**Pseudomonas putida ftsK (DNA translocase FtsK)**

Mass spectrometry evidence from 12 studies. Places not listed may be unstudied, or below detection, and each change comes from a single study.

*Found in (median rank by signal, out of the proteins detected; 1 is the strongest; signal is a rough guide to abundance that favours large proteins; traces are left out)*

* cultured cells [#1200 of 2000 (11 studies, middle half 880 to 1400)]

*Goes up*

* gacA deletion vs parent strain — engineered Pseudomonas putida KT2440 strain 2162 cells — 2.6x (n=4)
* isoprenol vs no isoprenol — Pseudomonas putida KT2440 strain HGL0496 cultured in M9 glucose medium — 2.4x (n=3)
* isoprenol vs no isoprenol — Pseudomonas putida KT2440 strain HGL0638 cultured in M9 glucose medium — 2.4x (n=3)

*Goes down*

* evolved strain LSM1 vs parental strain JE3692, both in glucose minimal medium — cells of engineered Pseudomonas putida KT2440 strains — 2.6x (n=4)
* evolved strain LSM1 vs parental strain JE3692, both in high sugar mixture medium — cells of engineered Pseudomonas putida KT2440 strains — 2.8x (n=4)
* 24 h vs 8 h in deepwell plates — Pseudomonas putida KT2440 engineered strain 2595 — 5.6x (n=3)
* 48 h vs 8 h in deepwell plates — Pseudomonas putida KT2440 engineered strain 2595 — quantified only in deepwell 8 h (n=3)
* 24 h vs 8 h in tubes — Pseudomonas putida KT2440 engineered strain 2595 — 7.7x (n=3)
* 48 h vs 8 h in tubes — Pseudomonas putida KT2440 engineered strain 2595 — quantified only in tube 8 h (n=3)

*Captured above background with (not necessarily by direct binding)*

* PQQ2 probe vs native PQQ — Pseudomonas putida KT2440 cells labeled in situ and enriched on streptavidin — 2.3x (n=4)